**Gallus gallus Transcription factor Sp3 (SP3)**

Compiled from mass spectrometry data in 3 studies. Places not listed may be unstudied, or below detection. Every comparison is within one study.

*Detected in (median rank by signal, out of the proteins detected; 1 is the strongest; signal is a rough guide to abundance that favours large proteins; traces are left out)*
- DT40 cells: rank 3700 of 6100 (1 study)

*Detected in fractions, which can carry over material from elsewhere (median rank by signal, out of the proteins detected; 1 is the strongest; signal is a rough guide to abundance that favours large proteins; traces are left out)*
- DT40 cells, chromatin: rank 1200 of 4200 (1 study)

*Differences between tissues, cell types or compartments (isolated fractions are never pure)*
- migrasomes (collagen) vs cell body — Gallus gallus embryo cells — 2.8x lower (n=3)
- migrasomes (trypsin) vs cell body — Gallus gallus embryo cells — 3.2x lower (n=2)